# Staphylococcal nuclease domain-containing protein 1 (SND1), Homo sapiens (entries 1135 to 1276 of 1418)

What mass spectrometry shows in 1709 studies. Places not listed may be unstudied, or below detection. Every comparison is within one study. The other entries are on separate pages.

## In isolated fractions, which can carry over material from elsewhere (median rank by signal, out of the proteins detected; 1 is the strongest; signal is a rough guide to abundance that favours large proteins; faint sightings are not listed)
* keratinocytes, integrin adhesion complexes; rank 400 of 1500 (1 study)
* liver, RIPA-soluble fraction; rank 500 of 2200 (1 study)
* LS1034 cells, culture medium; rank 790 of 5700 (1 study)
* BEL-1 cells, cell surface; rank 510 of 2300 (1 study)
* SEM cells, cell surface; rank 520 of 2400 (1 study)
* neutrophils, cytosol; rank 410 of 1500 (1 study)
* K562 cells, mitochondria; rank 600 of 3100 (1 study)
* stem cells from human exfoliated deciduous teeth, culture medium; rank 490 of 2100 (1 study)
* liver, RIPA-insoluble fraction; rank 430 of 1600 (1 study)
* AC16 cells, extracellular vesicles; rank 490 of 2000 (1 study)
* Caco-2 cells, culture medium; rank 500 of 2200 (1 study)
* umbilical vein endothelial cells, mitochondria (Homo sapiens with Acinetobacter baumannii); rank 560 of 2600 (1 study)
* dental pulp stem cells, culture medium; rank 540 of 2300 (1 study)
* SW480 cells, culture medium; rank 690 of 3700 (2 studies, 300 to 1100)
* SH-SY5Y cells, plasma membrane; rank 780 of 4600 (1 study)
* K562 cells, mitochondria insoluble fraction; rank 600 of 2700 (1 study)
* IMR-5 cells, plasma membrane; rank 780 of 4500 (1 study)
* AGS cells, extracellular vesicles (Homo sapiens with Helicobacter pylori); rank 470 of 1600 (1 study)
* ARPE-19 cells, early endosomes; rank 600 of 2600 (1 study)
* REH cells, cell surface; rank 570 of 2300 (1 study)
* PANC-1 cells, culture medium; rank 560 of 2200 (2 studies, 460 to 660)
* iPSC-derived astrocytes, culture medium; rank 670 of 3100 (1 study)
* ARPE-19 cells, late endosomes; rank 590 of 2400 (1 study)
* 16HBE14o- cells, microvesicles (Homo sapiens with Mycobacteroides abscessus); rank 840 of 4500 (1 study)
* THP-1 cells, culture medium; rank 560 of 2000 (1 study)
* HEK293F cells, nucleus; rank 920 of 5100 (1 study)
* MDA-MB-231 cells, extracellular vesicles; rank 580 of 2000 (1 study)
* lung adenocarcinoma cell lines, membranes; rank 640 of 2200 (1 study)
* KOPN-8 cells, cell surface; rank 640 of 2100 (1 study)
* SU-DHL-5 cells, chromatin; rank 810 of 3400 (1 study)
* NBL-S cells, plasma membrane; rank 980 of 4800 (1 study)
* HEK293 cells, culture medium; rank 730 of 2500 (1 study)
* RS4;11 cells, cell surface; rank 750 of 2600 (1 study)
* SUP-B15 cells, cell surface; rank 700 of 2300 (1 study)
* fetal cortex cerebroids, cellular CHAPS-soluble fraction; rank 770 of 2700 (1 study)
* NB-EBC1 cells, plasma membrane; rank 1100 of 5000 (1 study)
* HEK293F cells, cytosol; rank 810 of 2900 (1 study)
* SK-N-AS cells, plasma membrane; rank 1000 of 4400 (1 study)
* neuroblastoma xenograft, plasma membrane; rank 1000 of 4500 (1 study)
* colorectal cancer organoids, culture medium; rank 1000 of 3700 (1 study)
* foreskin fibroblasts, nucleus; rank 1100 of 4500 (1 study)
* U2OS cells, mitochondria-enriched membranes; rank 1000 of 3900 (1 study)

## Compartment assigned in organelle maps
* nucleus; NCI-H1568 cells, NCI-H1975 cells, MRC-5 cells, HCT116 cells
* endoplasmic reticulum (UniProt gives cytoplasm and nucleus); HEK293 cells, SGBS adipocytes, THP-1 cells, iNeurons

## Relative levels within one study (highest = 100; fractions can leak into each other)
* SK-BR-3 cells 100, HCC1569 cells 65, HCC1954 cells 51, HCC70 cells 49, down to MCF7 cells 42
* induced pluripotent stem cells 100, neural progenitor cells 47, cortical neurons 32
* hepatocytes 100, hepatic stellate cells 48, liver sinusoidal endothelial cells 34, Kupffer cells 14
* A-498 cells 100, Caki-1 cells 85, ACHN cells 68, Caki-2 cells 59, down to ECRF24 cells 42
* PL-21 cells 100, MM1 cells 88, SD-1 cells 87, Mono-Mac-6 cells 86, down to KG-1a cells 35
* G-361 cells 100, SK-MEL-3 cells 73, SH-4 cells 59, RPMI-7951 cells 50, down to A375 cells 44
* SU.86.86 cells 100, TT cells 74, KYSE-270 cells 51, COR-L24 cells 35
* SK-BR-3 cells membranes 100, PNT2 cells membranes 29, Caco-2 cells membranes 20
* fractions of trophectoderm stem cells: nanovesicles 100, whole 100, extracellular vesicles 46
* HuH-6 cells 100, SNU-387 cells 98, PLC/PRF/5 cells 93, HuH-1 cells 83, down to HLE cells 27
* K562 cells 100, SK-MEL-2 cells 85, NCI-H1975 cells 60, NCI-H2030 cells 53, down to A431 cells 28
* SW1990 cells 100, AsPC-1 cells 70, HPAC cells 58, Panc 10.05 cells 56, down to MIA PaCa-2 cells 47
* Huh-6 cells 100, SNU-387 cells 98, PLC/PRF/5 cells 92, HuH-1 cells 83, down to HLE cells 27
* pancreatic stellate cells 100, PANC-1 and stellate cell co-culture 58, PANC-1 cells 43
* pancreatic stellate cells 100, PANC-1 and stellate cell co-culture 47, PANC-1 cells 37
* OVSAHO cells 100, KURAMOCHI cells 81, CaOV3 cells 53, ES-2 cells 43, down to SK-OV-3 cells 27
* bone marrow reticulocytes 100, reticulocytes 49
* MOLM-16 cells 100, K562 cells 98, NOMO-1 cells 50
* distal colon 100, proximal colon 82, terminal ileum 48
* fractions of MDA-MB-231 cells: small extracellular vesicles 100, blebbisomes 61, motile vesicles 39, large extracellular vesicles 21

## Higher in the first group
* 22Rv1 prostate cancer cells vs benign RWPE-1 cells, both in MEM — human 22Rv1 prostate cancer cells vs human RWPE-1 benign prostate epithelial cells — 2x (n=3)
* ulcerative colitis affected area vs control — ascending colon biopsies from pediatric patients — 2x (n=30)
* EBV infection (2 days) vs uninfected — primary B cells isolated from human peripheral blood and cultured — 1.4x (n=3)
* EBV infection (4 days) vs uninfected — primary B cells isolated from human peripheral blood and cultured — 1.4x (n=3)
* EBV infection (7 days) vs uninfected — primary B cells isolated from human peripheral blood and cultured — 1.5x (n=3)
* EBV infection (14 days) vs uninfected — primary B cells isolated from human peripheral blood and cultured — 1.7x (n=3)
* EBV infection (28 days) vs uninfected — primary B cells isolated from human peripheral blood and cultured — 1.9x (n=3)
* bone marrow (immature) reticulocytes vs circulating reticulocytes — human bone marrow reticulocytes vs human circulating reticulocytes isolated from peripheral blood — 1.9x (n=4)
* triple-negative breast tumor vs matched adjacent non-tumor tissue — surgically resected breast tissue from patients with triple-negative breast cancer — 1.7x (n=9)
* 96 h after BCR stimulation vs before stimulation — primary chronic lymphocytic leukemia B cells from peripheral blood of patients, cultured ex vivo — 1.6x (n=6)
* colon tumour vs non-tumour mucosa — extracellular vesicles isolated from the interstitium of human colon tissue — 2.1x (n=10)
* colorectal adenocarcinoma vs matched benign colonic mucosa — colorectal adenocarcinoma tissue of colorectal cancer patients vs colonic mucosa of colorectal cancer patients — 1.5x (n=15)
* 5 µM DDI199 (48 h) vs untreated — patient-derived GNS166 glioma stem cells — 1.6x (n=3)
* 5 µM FRB44 vs untreated — patient-derived GNS166 glioma stem cells cultured as adherent neural stem cell cultures — 2.3x (n=4)
* 5 µM FRB56 vs untreated — patient-derived GNS166 glioma stem cells cultured as adherent neural stem cell cultures — 2.2x (n=4)
* V8 protease (24 h) vs vehicle control — culture medium of human HaCaT keratinocytes — 2.7x (n=5)
* E326K GCase overexpression vs empty vector — human Flp-In T-REx HEK293 cells inducibly expressing V5-FLAG-tagged GCase or empty vector — 1.3x (n=2)
* L444P GCase overexpression vs empty vector — human Flp-In T-REx HEK293 cells inducibly expressing V5-FLAG-tagged GCase or empty vector — 1.4x (n=2)
* MG132 vs DMSO in cysteine-free medium — human HEK293T cells — 1.6x (n=4)
* aneurysm tissue without thrombus vs control aorta — infrarenal abdominal aorta tissue from human adults — 2x (n=5)
* JC polyomavirus infection (day 28) vs mock infection — small extracellular vesicles from the supernatant of human iPSC-derived astrocytes — 1.6x (n=4)
* day 4 of differentiation vs day 0 iPSCs — human Ff-I01 iPSCs differentiated into hepatocyte-like cells in 2D culture — 1.6x (n=2)
* day 17 of differentiation vs day 0 iPSCs — human Ff-I01 iPSCs differentiated into hepatocyte-like cells in 2D culture — 1.9x (n=2)
* day 21 of differentiation vs day 0 iPSCs — human Ff-I01 iPSCs differentiated into hepatocyte-like cells in 2D culture — 2.3x (n=3)
* polyomavirus BK nephropathy vs stable graft function control — formalin-fixed paraffin-embedded kidney transplant biopsies from patients — 4.7x (n=5, technical repeats)
* hepatocellular carcinoma vs intrahepatic cholangiocarcinoma on normal liver — fresh-frozen tumour tissue from patients with liver or bile duct cancers — 2.2x (n=6)
* LNCaP prostate cancer cells vs benign RWPE-1 cells, both in MEM — human LNCaP prostate cancer cells vs human RWPE-1 benign prostate epithelial cells — 2.3x (n=3)
* 10 nM R1881 vs ethanol vehicle — human LNCaP cells grown in charcoal-stripped serum medium — 1.7x (n=3)
* TGF-β1 (10 days) vs untreated — human MCF10A cells — 1.3x (n=2)
* palbociclib (7 days) vs DMSO, in serum-containing medium — human MDA-MB-231 breast cancer cells — 1.4x (n=2)
* radioresistant vs parental (radiosensitive) — human MDA-MB-231 triple-negative breast cancer cells — 1.7x (n=3)
* neutrophils from G-CSF-treated donors vs healthy donors — cytosol of neutrophils from human blood — 2.7x (n=3)
* JWJ-01-306 (5 days) vs DMSO — human pancreatic ductal adenocarcinoma cells — 1.7x (n=3)
* sotorasib plus JWJ-01-306 vs sotorasib alone (5 days) — human pancreatic ductal adenocarcinoma cells — 1.6x (n=3)
* PC3 prostate cancer cells vs benign RWPE-1 cells, both in MEM — human PC3 prostate cancer cells vs human RWPE-1 benign prostate epithelial cells — 2.7x (n=3)
* 10 µM TBBPA vs DMSO (8 days) — in vitro differentiated human SGBS adipocytes — 1.5x (n=4)
* lesional vs normally looking skin of psoriasis patients — skin biopsies of human volunteers and psoriasis patients — 2x (n=5)
* 7 days after wounding vs 1 day after wounding — full-thickness skin biopsies from leg wounds of healthy older adults — 1.3x (n=14)
* PRDX6 knockout vs wild type — human SNU475 hepatocarcinoma cells — 1.6x (n=4)
* 1 nM R1881 for 28 h vs DMSO — human VCaP prostate cancer cells after 2 days in hormone-deprived medium — 1.5x (n=3)

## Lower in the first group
* day 70 vs day 0 of differentiation — human cerebral organoids derived from stem cells — 1.3x (n=4)
* day 120 vs day 0 of differentiation — human cerebral organoids derived from stem cells — 1.3x (n=4)
* cortical organoids (IDMA medium) vs undifferentiated iPSCs — 10-week cortical organoids differentiated from human induced pluripotent stem cells vs human induced pluripotent stem cells (UCLiOO017-A-1 line) — 3.6x (n=3)
* cortical organoids (BrainPhys medium) vs undifferentiated iPSCs — 10-week cortical organoids differentiated from human induced pluripotent stem cells vs human induced pluripotent stem cells (UCLiOO017-A-1 line) — 2.5x (n=3)
* 14 days of differentiation (PBS) vs undifferentiated — human neural stem cells differentiated in culture for 14 days vs human neural stem cells in culture — 1.6x (n=3)
* 90 days of differentiation vs undifferentiated stem cells — human neocortex-derived neuroepithelial stem cell cultures — 1.6x (n=3)
* 3D bioreactor vs 2D plate culture, supermeres — conditioned medium of human DiFi colorectal cancer cells — 2.8x (n=3)
* neoplastic parenchyma vs histologically healthy acinar parenchyma — microdissected parenchymal regions of pancreas from pancreatic ductal adenocarcinoma patients — 2.9x (n=9)
* chronic heat stress 39 °C for 4 days vs 37 °C, Hsp90α knockout — human HEK293T cells — 1.5x (n=3)
* LYSET knockout vs wild type — lysosomes purified from human HEK293T cells — 2.5x (n=3)
* HNF4A DNA-binding domain deletion vs wild type, at day 16 — immature hepatocytes (day 16 of differentiation) derived from human embryonic stem cells — 1.5x (n=4)
* narciclasine (24 h) vs DMSO — human HMC3 microglial cells — 1.8x (n=3)
* Torin2 (24 h) vs DMSO — human HMC3 microglial cells — 1.6x (n=3)
* poliovirus (3 h) vs mock — polysomes isolated from human Huh7 cells — 2.8x (n=3)
* poliovirus (4 h) vs mock — polysomes isolated from human Huh7 cells — 2.4x (n=3)
* Ngn2-induced neurons (18 days) vs hiPSCs — human hiPSC-derived Ngn2-induced neurons vs human hiPSCs — 2.4x (n=2)
* differentiation time point 10 vs time point 1 — human iPSC-derived NGN2-induced glutamatergic neurons — 2.1x (n=2)
* day 4 vs day 0 of neuronal differentiation — H9 human embryonic stem cells differentiating into induced neurons by NGN2 induction — 1.4x (n=2)
* day 6 vs day 0 of neuronal differentiation — H9 human embryonic stem cells differentiating into induced neurons by NGN2 induction — 1.7x (n=2)
* day 8 vs day 0 of neuronal differentiation — H9 human embryonic stem cells differentiating into induced neurons by NGN2 induction — 1.3x (n=2)
* day 10 vs day 0 of neuronal differentiation — H9 human embryonic stem cells differentiating into induced neurons by NGN2 induction — 1.4x (n=2)
* day 12 vs day 0 of neuronal differentiation — H9 human embryonic stem cells differentiating into induced neurons by NGN2 induction — 1.5x (n=2)
* 9 days of differentiation vs undifferentiated iPSCs — human iPSC-derived NGN2-induced glial-free excitatory neurons (igNeurons) differentiated from iPSCs — 2.1x (n=3)
* day 40 neurons vs undifferentiated iPSCs — human iPSC-derived NGN2-induced glial-free excitatory neurons (igNeurons) differentiated from iPSCs — 2.6x (n=3)
* day 14 of neuronal induction vs undifferentiated iPSCs — human iPSC-derived cells carrying doxycycline-inducible NGN2, cultured feeder-free — 1.5x (n=3)
* day 60 vs day 5 of maturation, cTnC D65A mutant — human iPSC-derived cardiomyocytes — 2.1x (n=3)
* day 7 of neuronal differentiation vs undifferentiated iPSCs — human KOLF2.1J iPSCs differentiated into neurons in culture — 1.8x (n=5)
* day 10 of neuronal differentiation vs undifferentiated iPSCs — human KOLF2.1J iPSCs differentiated into neurons in culture — 1.8x (n=5)
* day 14 of neuronal differentiation vs undifferentiated iPSCs — human KOLF2.1J iPSCs differentiated into neurons in culture — 1.8x (n=5)
* day 21 of neuronal differentiation vs undifferentiated iPSCs — human KOLF2.1J iPSCs differentiated into neurons in culture — 1.9x (n=5)
* day 28 of neuronal differentiation vs undifferentiated iPSCs — human KOLF2.1J iPSCs differentiated into neurons in culture — 2.1x (n=5)
* apical-out suspension culture vs Matrigel culture, both in differentiation medium for 6 days — human jejunal enteroids derived from adult stem cells — 2x (n=4)
* heat shock (0 h recovery) vs mock shock — NP-40-soluble proteins of human K562 cells — 1.4x (n=3)
* heat shock (1 h recovery) vs mock shock — NP-40-soluble proteins of human K562 cells — 1.4x (n=3)
* heat shock (2 h recovery) vs mock shock — NP-40-soluble proteins of human K562 cells — 1.4x (n=3)
* heat shock (3 h recovery) vs mock shock — NP-40-soluble proteins of human K562 cells — 1.5x (n=3)
* neural progenitor cells vs pluripotent stem cells — neural progenitor cells differentiated from human induced pluripotent stem cells vs human induced pluripotent stem cells — 2.1x (n=6)
* day 21 neural stem cells vs day 0 iPSCs — 3D neural stem cell spheroids derived from human SBAD2 iPSCs by neural induction vs human SBAD2 induced pluripotent stem cells — 2x (n=5)